**Uncharacterized protein (PF3D7_0723400), Plasmodium falciparum**

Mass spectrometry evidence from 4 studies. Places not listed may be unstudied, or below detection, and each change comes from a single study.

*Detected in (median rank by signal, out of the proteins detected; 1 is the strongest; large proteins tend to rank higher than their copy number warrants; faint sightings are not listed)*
* cultured cells (Plasmodium falciparum with Homo sapiens) — rank 800 of 2500 (1 study)
* gametocytes — rank 1400 of 4300 (1 study)
* cultured cells — rank 1500 of 3800 (2 studies, 1400 to 1600)
* asexual blood stage (Plasmodium falciparum with Homo sapiens) — rank 2700 of 5900 (1 study)